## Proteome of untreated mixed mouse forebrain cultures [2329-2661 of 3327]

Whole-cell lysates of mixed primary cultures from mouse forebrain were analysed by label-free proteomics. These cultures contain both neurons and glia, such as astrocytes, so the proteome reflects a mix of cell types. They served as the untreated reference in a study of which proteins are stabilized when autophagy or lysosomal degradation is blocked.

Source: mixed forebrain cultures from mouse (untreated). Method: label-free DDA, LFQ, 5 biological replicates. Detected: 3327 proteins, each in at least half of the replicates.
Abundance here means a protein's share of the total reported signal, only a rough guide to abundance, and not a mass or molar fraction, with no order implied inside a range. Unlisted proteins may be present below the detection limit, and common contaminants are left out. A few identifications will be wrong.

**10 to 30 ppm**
- Abca1
- Abcb6
- Abcb7
- Ablim2
- Ache
- Acp2
- Acss2
- Adam11
- Adgrl3
- Adk
- Aimp2
- Alg10b
- Amer2
- Ampd2
- Amt
- Ank1
- Anks1b
- Anxa7
- Ap3s2
- Apba2
- Apc
- Apeh
- Arhgap26
- Arhgef12
- Armcx3
- Asap2
- Atp2c1
- Atp8a2
- B3glct
- Bax
- Bcap29
- Bcas2
- Birc6
- Blmh
- Bltp3b
- Blvra
- Bmpr2
- Bpnt2
- Braf
- Brk1
- Bub3
- Cacnb3
- Camkk2
- Carm1
- Ccdc22
- Ccz1
- Cdh11
- Cdk16
- Cdk5rap3
- Celf4
- Chchd2
- Chmp4b
- Chmp6
- Chtop
- Cisd2
- Clcn7
- Clstn1
- Clvs1
- Cmas
- Cnpy3
- Cntn2
- Cntn6
- Cntnap4
- Cntnap5a
- Copg2
- Coq9
- Cpeb4
- Cpne2
- Cpt1c
- Cracdl
- Cryzl1
- Daam1
- Dab2ip
- Dazap1
- Dgkh
- Dhrs7b
- Dhx30
- Diras1
- Dkc1
- Dock3
- Dock7
- Dock9
- Dpy30
- Eif2b5
- Eif4b
- Eif4g3
- Eipr1
- Elfn2
- Emc4
- Eml1
- Ephx2
- Epn2
- Erg28
- Ewsr1
- Exoc1
- Fam171b
- Fam234b
- Fam3c
- Fibp
- Flii
- Fnta
- Fry
- Fsd1l
- Fubp1
- Gak
- Gid8
- Gm10110
- Gnl1
- GOLGA7B
- Gpaa1
- Gprc5b
- Gpx7
- Grsf1
- Gsr
- Gyg1
- Hapln1
- Hax1
- Hdhd3
- Hecw2
- Higd1a
- Hmga1
- Hscb
- Iglon5
- Igsf3
- Ik
- Ilvbl
- Impdh1
- Ipo4
- Isca1
- Kcna2
- Kif3a
- Lamtor2
- Lclat1
- Lcmt1
- Limch1
- Lin7c
- Lman2l
- Lmnb2
- Lpgat1
- Lrfn1
- Lrrc57
- Lyplal1
- Magi1
- Man2b1
- Map7d1
- Mark1
- Mark4
- Mcat
- Mest
- Metap1
- Metap2
- Mgst1
- Miga1
- Mix23
- Mon2
- Mpc1
- Mprip
- Mrpl11
- Mrpl14
- Mrpl17
- Mrpl2
- Mrpl22
- Mrpl23
- Mrpl24
- Mrpl33
- Mrpl42
- Mrpl49
- Mrpl50
- Mrps2
- Mrps21
- Mrps24
- Mrps26
- Mrps28
- Mrps34
- Mrps35
- Msn
- Mthfd2
- Mtmr7
- Mtnd1
- Mtx1
- Mvd
- Mvk
- Mycbp2
- Nae1
- Naga
- Nat14
- Ncbp1
- Ncoa5
- Ndc1
- Ngef
- Nmt1
- Nos1
- Nrbp2
- Nucb2
- Nudcd3
- Nudt11/Nudt10
- Nudt9
- Nup62
- Nup93
- Opa3
- Osbpl2
- Pacs2
- Pakap
- Pcdh9
- Pcdhgc3
- Pdcd10
- Pde10a
- Pdpk1
- Pdpr
- Pdxdc1
- Pdzd8
- Pfdn4
- Pgm3
- Pi4k2a
- Pla2g15
- Plgrkt
- Plxnc1
- Pmm1
- Ppfia4
- Ppm1l
- Ppp1r2
- Ppp6r1
- Ppp6r2
- Prpf6
- Prpsap1
- Prr36
- Psd
- Psma3
- Psmb6
- Ptdss2
- Ptk2
- Ptpn23
- Ptprf
- Ptprn
- Rab24
- Rab9a
- Rab9b
- Ranbp2
- Ranbp9
- Rars2
- Rbfox1
- Rcc1
- Rhog
- Rimbp2
- Rimoc1
- Rnf14
- Rpl35a
- Rras
- Sar1a
- Scd1
- Sdk2
- Seh1l
- Serpine2
- Set
- Sf3b6
- Sh3kbp1
- Slc20a2
- Slc22a17
- Slc25a20
- Slc25a27
- Slc2a6
- Slc30a9
- Slc31a1
- Slc7a1
- Slc7a14
- Sltm
- Smarcc2
- Smpd2
- Smpd3
- Snrpf
- Snta1
- Snx12
- Snx6
- Snx7
- Sorcs2
- Spg7
- Spock1
- Srp54
- Srpk2
- Srsf10
- Srsf3
- Ssrp1
- Stim1
- Stk39
- Strip1
- Stx16
- Supv3l1
- Syt11
- Syt3
- Syt5
- Tapt1
- Tars3
- Tcerg1
- Tenm3
- Tex264
- Tfam
- Thnsl1
- Tiprl
- Tmem181a
- Tmem87a
- Tnpo1
- Tns3
- Tomm40l
- Tp53bp1
- Traf3
- Trappc5
- Trappc9
- Trim46
- Trpv2
- Tspan9
- Tubb6
- Tusc3
- Uba3
- Ube4b
- Ufc1
- Uqcc1
- Usp24
- Usp46
- Vamp3
- Vamp7
- Vps13c
- Vps36
- Vps41
- Vps50
- Vps53
- Wdr11
- Wdr44
- Wdr48
- Wdr54
- Wdr77
- Xpo5
- Xpr1
- Znf512